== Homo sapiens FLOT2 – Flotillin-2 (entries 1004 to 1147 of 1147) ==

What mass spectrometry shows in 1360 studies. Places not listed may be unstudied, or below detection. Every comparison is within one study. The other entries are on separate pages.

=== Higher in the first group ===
* lymphocyte-rich hepatocellular carcinoma vs adjacent normal tissue — formalin-fixed paraffin-embedded liver tissue from patients with hepatocellular carcinoma — 1.6-fold (n=13)
* hepatocellular carcinoma tumor vs adjacent non-tumorous liver — immune cell-depleted cell pellets (tumor, hepatocyte and stromal cells) from liver tissue of patients with hepatocellular carcinoma — 1.6-fold (n=29)
* LNCaP prostate cancer cells vs benign RWPE-1 cells, both in MEM — human LNCaP prostate cancer cells vs human RWPE-1 benign prostate epithelial cells — 2.1-fold (n=3)
* day 15 of differentiation vs day 0, wild type — human LUHMES cells differentiated towards neurons in culture — 3-fold (n=3)
* co-culture with neural progenitor cells vs spheroids alone — human MCF-7 breast cancer cells FACS-sorted from 3D spheroids — 1.5-fold (n=4)
* palbociclib (7 days) vs DMSO, in serum-containing medium — human MDA-MB-231 breast cancer cells — 1.6-fold (n=2)
* palbociclib (7 days) vs DMSO, serum-free medium for the last 24 h — human MDA-MB-231 breast cancer cells — 1.4-fold (n=3)
* palbociclib (7 days) vs DMSO — serum-free culture medium of human MDA-MB-231 breast cancer cells — 1.4-fold (n=3)
* MDA-MB-231 triple-negative breast cancer cells vs non-tumorigenic MCF-10A cells — human MDA-MB-231 breast cancer cells vs human MCF-10A breast epithelial cells — 2.1-fold (n=9)
* day 21 neural stem cells vs day 0 iPSCs — 3D neural stem cell spheroids derived from human SBAD2 iPSCs by neural induction vs human SBAD2 induced pluripotent stem cells — 1.7-fold (n=5)
* day 120 vs day 40 in hSYN1::dTomato+ neurons — hSYN1::dTomato-positive cells FACS-sorted from telencephalic organoids grown from human H9 dual reporter stem cells — 2-fold (n=3)
* PRLX-93936 (500 nM, 10 h) vs DMSO — human PANC-1 pancreatic cancer cells — 1.5-fold (n=3)
* RMC-7977 (168 h) vs DMSO — human PANC-1 pancreatic cancer cells — 1.6-fold (n=3)
* pancreatic ductal adenocarcinoma vs normal — formalin-fixed paraffin-embedded pancreas tissue from people — 2.6-fold (n=9)
* 500 nM brequinar (7 days) vs DMSO — human PaTu-8902 pancreatic cancer cells — 1.6-fold (n=3)
* 5 uM brequinar (7 days) vs DMSO — human PaTu-8902 pancreatic cancer cells — 1.8-fold (n=3)
* 5 uM brequinar (24 h) vs DMSO — human PaTu-8988T pancreatic cancer cells — 1.5-fold (n=3)
* ZNF217 knockout vs wild type — human RC-K8 lymphoma cell clones — 1.4-fold (n=4)
* erythrocytes vs circulating reticulocytes — human erythrocytes isolated from peripheral blood vs human circulating reticulocytes isolated from peripheral blood — 2.1-fold (n=4)
* blood frozen at -80 °C for 21 days vs fresh, extruded vesicles — erythrocyte membrane vesicles extruded from ghosts of human donor erythrocytes — 1.9-fold (n=3)
* day 18 vs day 0 of neuronal induction, 2D culture — human ReNcell neural stem cells differentiated into neurons — 1.5-fold (n=2)
* day 8 vs day 0 of neuronal induction, 3D culture — human ReNcell neural stem cells differentiated into neurons — 1.3-fold (n=2)
* day 18 vs day 0 of neuronal induction, 3D culture — human ReNcell neural stem cells differentiated into neurons — 1.5-fold (n=2)
* retinoic acid (7 days) vs vehicle — human SH-SY5Y neuroblastoma cells — 1.8-fold (n=3)
* retinoic acid in 10% FBS for 6 days vs undifferentiated — human SH-SY5Y neuroblastoma cells — 2.8-fold (n=3)
* retinoic acid then retinoic acid plus TPA in 10% FBS for 6 days vs undifferentiated — human SH-SY5Y neuroblastoma cells — 2-fold (n=3)
* retinoic acid in 3% FBS for 6 days vs undifferentiated — human SH-SY5Y neuroblastoma cells — 2-fold (n=3)
* 2 days after wounding vs 1 day after wounding — full-thickness skin biopsies from leg wounds of healthy older adults — 1.9-fold (n=14)
* 7 days after wounding vs 1 day after wounding — full-thickness skin biopsies from leg wounds of healthy older adults — 1.5-fold (n=14)
* periprosthetic joint infection vs non-infectious arthroplasty failure — sonicate fluid from arthroplasty components removed at revision surgery from people — 3-fold (n=24)
* sham-irradiated cultures at 7 days vs 1 day — 3D aggregates of human embryonic stem cell-derived cardiomyocytes (H9 line), 60 days old — 2-fold (n=5)
* FB23-2 (8 µM, 24 h) vs DMSO — patient-derived SU-DIPGXIII diffuse midline glioma cells — 2.8-fold (n=3)
* TNF plus cycloheximide (24 h) vs before treatment — culture supernatant of human THP-1 cells — quantified only in 24 h (n=4)
* 2% DMSO vs N2B27 medium without DMSO — human naive pluripotent stem cells differentiated in 2D culture toward trophectoderm — 2-fold
* temozolomide for 6 days vs untreated — human U251 glioblastoma cells under continuous temozolomide treatment — 1.6-fold (n=5)
* temozolomide for 10 days vs untreated — human U251 glioblastoma cells under continuous temozolomide treatment — 1.5-fold (n=5)
* H2O2 (60 min) vs untreated — chromatin fraction of human U2OS cells — 1.9-fold (n=4)
* aging vs control — human WI-38 fibroblast cells — 2.8-fold

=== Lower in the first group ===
* 2-cell embryo vs germinal vesicle oocyte — human oocytes and preimplantation embryos from clinically discarded material — 18-fold (n=2)
* thalidomide-degrader-resistant vs parental — human A1847 ovarian cancer cells — 1.8-fold (n=4)
* CR-1-31-B (10 nM, 36 h) vs DMSO — BRAF-inhibitor-resistant human A375R melanoma cells selected with PLX4032 — 1.6-fold (n=4)
* EBV infection (2 days) vs uninfected — primary B cells isolated from human peripheral blood and cultured — 1.9-fold (n=3)
* EBV infection (4 days) vs uninfected — primary B cells isolated from human peripheral blood and cultured — 1.8-fold (n=3)
* EBV infection (7 days) vs uninfected — primary B cells isolated from human peripheral blood and cultured — 1.7-fold (n=3)
* EBV infection (14 days) vs uninfected — primary B cells isolated from human peripheral blood and cultured — 2.2-fold (n=3)
* EBV infection (28 days) vs uninfected — primary B cells isolated from human peripheral blood and cultured — 2.7-fold (n=3)
* adipogenic differentiation (14 days) vs undifferentiated — human bone marrow-derived mesenchymal stromal cells expanded in culture — 1.8-fold (n=5)
* bone marrow (immature) reticulocytes vs circulating reticulocytes — human bone marrow reticulocytes vs human circulating reticulocytes isolated from peripheral blood — 2.6-fold (n=4)
* triple-negative breast tumor vs matched adjacent non-tumor tissue — surgically resected breast tissue from patients with triple-negative breast cancer — 1.6-fold (n=9)
* day 43 vs day 0 of differentiation — human cerebral organoids derived from stem cells — 1.4-fold (n=4)
* day 70 vs day 0 of differentiation — human cerebral organoids derived from stem cells — 1.6-fold (n=4)
* day 120 vs day 0 of differentiation — human cerebral organoids derived from stem cells — 1.4-fold (n=4)
* colon tumour vs non-tumour mucosa — extracellular vesicles isolated from the interstitium of human colon tissue — 1.8-fold (n=10)
* primary colorectal cancer tumour vs normal colon tissue — formalin-fixed paraffin-embedded tissue from colorectal cancer patients — 1.5-fold (n=16)
* primary colorectal carcinoma vs normal adjacent mucosa — colon tissue of patients with metastatic colorectal cancer — 3.7-fold (n=4)
* conversion into adipocyte-like cells vs non-converted fibroblasts — normal human dermal fibroblasts cultured in vitro — 1.6-fold (n=6)
* 30 days of differentiation vs undifferentiated stem cells — human neocortex-derived neuroepithelial stem cell cultures — 1.7-fold (n=3)
* 60 days of differentiation vs undifferentiated stem cells — human neocortex-derived neuroepithelial stem cell cultures — 2.3-fold (n=3)
* 90 days of differentiation vs undifferentiated stem cells — human neocortex-derived neuroepithelial stem cell cultures — 1.6-fold (n=3)
* 120 days of differentiation vs undifferentiated stem cells — human neocortex-derived neuroepithelial stem cell cultures — 2.5-fold (n=2)
* Barrett's esophagus vs normal esophagus — esophageal biopsies from humans — 2.2-fold (n=5)
* invasive carcinoma vs FOXJ1-negative epithelium — laser-microdissected epithelial cells from human fallopian tube lesions and high-grade serous carcinoma — 2.2-fold (n=6)
* 5 µM DDI199 (48 h) vs untreated — patient-derived GNS166 glioma stem cells — 1.9-fold (n=3)
* indisulam (24 h) vs DMSO — human HCT116 cells — 1.6-fold (n=6)
* ATP5MG-tFT expression vs no fusion protein — human HEK293 Flp-In T-REx cells — quantified only in no fusion (n=4)
* ATP5MG-tFT vs ILE-Deg-tFT expression — human HEK293 Flp-In T-REx cells — quantified only in ILE-Deg-tFT (n=4)
* FBXO31 D334N vs wild-type FBXO31, both induced with Shield-1 for 12 h — FBXO31-knockout human HEK293T cells carrying Shield-1-inducible DD-FLAG-FBXO31 — 1.6-fold (n=3)
* miR-34a vs negative control siRNA — human HEK293T cells — 1.5-fold (n=5)
* abasic-modified miR-34a vs negative control siRNA — human HEK293T cells — 1.5-fold (n=5)
* MLN4924 vs DMSO in cysteine-free medium — human HEK293T cells — 2.2-fold (n=4)
* LYSET knockout vs wild type — lysosomes purified from human HEK293T cells — 2.2-fold (n=3)
* HNF4A DNA-binding domain deletion vs wild type, at day 16 — immature hepatocytes (day 16 of differentiation) derived from human embryonic stem cells — 2.5-fold (n=4)
* acetaminophen plus interleukin-6 vs interleukin-6 alone — human HepG2 hepatoma cells — 1.9-fold (n=3)
* miR-940 overexpression vs control pre-miR transfection — human HT-1080 fibrosarcoma cells — 1.8-fold (n=4)
* NCGC-6782 (1 µM, 24 h) vs DMSO — human HT-1080 cells — 2-fold (n=4)
* passage 0 vs day 17 of differentiation — human induced pluripotent stem cells differentiated into keratinocytes in culture — 1.9-fold (n=5)
* chronic BRAF-inhibitor resistant vs parental, both DMSO-treated — human K029A melanoma cells — 1.7-fold (n=3)
* ATP6V1E1 knockdown vs non-targeting control — lysosomes isolated by Lyso-IP from human K562 CRISPRi cells (total lysosomal extract) — 1.3-fold (n=3)
* imatinib-resistant ImR vs parental K562, both drug-free — human K562 chronic myeloid leukemia cells and their imatinib-resistant derivative ImR — 1.4-fold (n=4)
* day 34 vs day 22 of differentiation — kidney organoids differentiated from human induced pluripotent stem cells — 2-fold (n=3)
* CL1-5 cell line vs CL1-0 cell line — membrane proteins from human lung adenocarcinoma cell lines — 2-fold (n=3)
* M2 macrophages vs monocytes — monocyte-derived myeloid cells from healthy human blood donors vs monocytes from healthy human blood donors — 1.6-fold (n=3)
* hydroxychloroquine vs water control — human MIA PaCa-2 pancreatic cancer cells — 2.1-fold (n=3)
* TA shRNA knockdown vs wild type (10 days) — human MKL-1 Merkel cell carcinoma cells — 1.6-fold (n=3)
* IGF1 supplementation vs none, day 8 of differentiation — primary human myotubes differentiated in culture from skeletal muscle myoblasts in serum-free medium — 1.6-fold (n=4)
* IGF1 supplementation vs none, day 9 of differentiation — primary human myotubes differentiated in culture from skeletal muscle myoblasts in serum-free medium — 1.7-fold (n=4)
* IGF1 supplementation vs none, day 10 of differentiation — primary human myotubes differentiated in culture from skeletal muscle myoblasts in serum-free medium — 1.5-fold (n=4)
* day 59 duct-like organoids vs day 13 pancreatic progenitors — pancreatic cells differentiated in vitro from human embryonic stem cell line HUES8 — 1.5-fold (n=3)
* 50 nM IMP1088 for 18 h vs DMSO — membrane protein fraction (Triton X-114 detergent phase) of human SHEP21N neuroblastoma cells — 1.6-fold (n=3)
* 10-fold excess cysteine vs complete medium (24 h) — human SKBR3 cells — 2.2-fold (n=3)
* ELX/TEZ/IVA treatment vs baseline before treatment — sputum of people with cystic fibrosis — 1.5-fold (n=23)
* chronic vs acute stimulation at day 6 — in vitro stimulated primary human T cells — 2.6-fold (n=3)
* chronic vs acute stimulation at day 8 — in vitro stimulated primary human T cells — 2.5-fold (n=3)
* 20 nm ammonium gold nanoparticles (15 µg/mL, 24 h) vs untreated — undifferentiated human THP-1 monocytic cells — 1.8-fold (n=3)
* TBXT-inhibiting DARPin D4 vs control DARPin E3_5, both with non-targeting sgRNA — human UM-Chor1 chordoma cells expressing Cas9 — 1.5-fold (n=3)
* TBXT-inhibiting DARPin D4 vs control DARPin E3_5, both with IGFBP3 knockout — human UM-Chor1 chordoma cells expressing Cas9 — 1.5-fold (n=3)

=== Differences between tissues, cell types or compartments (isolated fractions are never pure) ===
* embryonal carcinoma cells vs foreskin fibroblasts — Homo sapiens — 3.8-fold lower (n=3)
* late vs early endosomes, infected without amphotericin B — Homo sapiens A549 cells — 2.4-fold higher (n=3)
* primary adipocytes vs stromal vascular fraction — Homo sapiens — 2-fold lower (n=7)
* density fraction 7 (mitochondria-enriched EVs) vs fraction 4 (endo-lysosomal-enriched EVs) — extracellular vesicles isolated by density gradient from postmortem brain tissue of individuals with Alzheimer's disease — 1.9-fold lower (n=8)
* density fraction 8 vs fraction 1 — extracellular vesicles isolated by density gradient from postmortem brain tissue of individuals with Alzheimer's disease — 1.5-fold lower (n=5)
* milk fat globule membrane fraction vs intact milk fat globules — washed milk fat globules from human breast milk — 2.8-fold higher (n=12)
* P2 subpopulation vs unfractionated bulk sEVs — Homo sapiens cardiac progenitor cells extracellular vesicles — 4-fold higher (n=4)
* P1 vs P2 subpopulation — small extracellular vesicles from human cardiac progenitor cell cultures, SEC-separated — 3.1-fold lower (n=4)
* P3 vs P2 subpopulation — small extracellular vesicles from human cardiac progenitor cell cultures, SEC-separated — quantified only in P2 middle (n=4)
* nucleus vs cytosol, resting cells — Homo sapiens CD4+ T cells — 1.8-fold higher (n=3)
* isolated cerebral vessels vs bulk cortical tissue — cortical brain tissue of healthy adult humans — 5.5-fold higher (n=4)
* cortical plate vs ventricular zone — microdissected layers of human developing neocortex — 2.2-fold lower (n=4, technical repeats)
* nucleus vs cytoplasm in mock-infected cells — Homo sapiens cultured cells — 24-fold higher (n=4)
* heavy EVs vs small EVs — conditioned medium of human DiFi colorectal cancer cells grown in a 3D hollow-fiber bioreactor — 4.6-fold lower (n=4)
* non-vesicular fraction vs small EVs — conditioned medium of human DiFi colorectal cancer cells grown in a 3D hollow-fiber bioreactor — quantified only in Small EVs (n=4)
* embryonic stem cells vs foreskin fibroblasts — Homo sapiens — 1.9-fold lower (n=3)
* fibroblastic foci vs IPF alveoli — laser-capture microdissected formalin-fixed lung tissue from humans — 2.2-fold lower (n=12)
* fibroblasts vs iPSCs — Homo sapiens — 1.7-fold higher (n=3)
* nuclear vs cytoplasmic fraction, mock-infected — Homo sapiens foreskin fibroblasts — 43-fold higher (n=3)
* plasma membrane vs crude membrane in HBMEC/ciB cells — Homo sapiens HBMEC/ciB cells — 1.7-fold higher (n=3)
* plasma membrane vs crude membrane in hCMEC/D3 cells — Homo sapiens hCMEC/D3 cells — 1.7-fold higher (n=3)
* HCT116 vs HCT15 cells, both with BSA vehicle — Homo sapiens — 2.2-fold lower (n=6)
* nuclear fraction vs cytoplasmic fraction — Homo sapiens HEK293F cells — 2.4-fold higher (n=4)
* microsomes vs cell lysate — human HEK293T cells expressing cleavable epitope-tagged REEP5 — 1.6-fold higher (n=3)
* Huh-7 Lunet hepatoma cells vs HEK293 cells — Homo sapiens — 2.3-fold higher (n=4)
* 100,000 g pellet vs 10,000 g pellet — extracellular vesicles from conditioned medium of human Jurkat cells — 2-fold higher (n=3)
* KURAMOCHI vs NIHOVCAR3 cells — Homo sapiens — 1.9-fold higher (n=6)
* low-density vs normal-density neutrophils, both from G-CSF-treated donors — Homo sapiens — 1.9-fold lower (n=6)
* MCF-7 vs HEK293 cells — Homo sapiens — 2.6-fold lower (n=3)
* MoVes vs small EVs — extracellular vesicles from human MDA-MB-231 breast cancer cells — 2.1-fold lower (n=3)
* monocytes vs CD8+ T cells — Homo sapiens — 2.1-fold higher (n=4)
* nucleus vs whole cell input — human neural stem cells — 1.9-fold higher (n=4)
* nucleus vs cytosol — human neural stem cells — 2.1-fold higher (n=4)
* stroma vs tumor epithelium — Homo sapiens — 3.7-fold lower (n=15)
* large EVs vs small EVs, both from non-demented controls — Homo sapiens prefrontal cortex — 3.7-fold higher (n=3, technical repeats)
* red blood cells vs dermal interstitial fluid — Homo sapiens — quantified only in red blood cells (n=5)
* RS4;11 B-ALL cells vs EBV B lymphoblastoid cells — Homo sapiens cell surface — 2.2-fold lower (n=3)
* SCC-25 cells vs HSC-6 cells — Homo sapiens — 1.5-fold lower (n=3)
* small extracellular vesicles vs cell lysate — human SW480 colorectal cancer cells — 3.6-fold higher (n=3)
* large extracellular vesicles vs cell lysate — human SW480 colorectal cancer cells — 3.8-fold higher (n=3)
* small extracellular vesicles vs cell lysate — human SW620 colorectal cancer cells — 3.2-fold higher (n=3)
* large extracellular vesicles vs cell lysate — human SW620 colorectal cancer cells — 3.8-fold higher (n=3)
* small membrane-bound remnants vs cell lysate — human SW620 colorectal cancer cells — 3.3-fold higher (n=3)
* extruded nanovesicles vs whole cell lysate — Homo sapiens trophectoderm stem cells — 2.2-fold higher (n=5)
* extracellular vesicles vs whole cell lysate — Homo sapiens trophectoderm stem cells — 2.6-fold higher (n=6)
* white matter vs cortex in control brain — laser-microdissected formalin-fixed post-mortem human brain tissue — 2.4-fold lower (n=3)

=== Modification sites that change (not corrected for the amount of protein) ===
* K305 acetylation (Q14254): HDAC3 knockout with catalytically inactive HDAC3 vs wild type — human HAP1 cells — 1.5-fold higher (n=3)
* Y241 phosphorylation (Q14254): 10% serum (10 min) vs untreated — human BT-474 cells — 1.6-fold lower (n=4)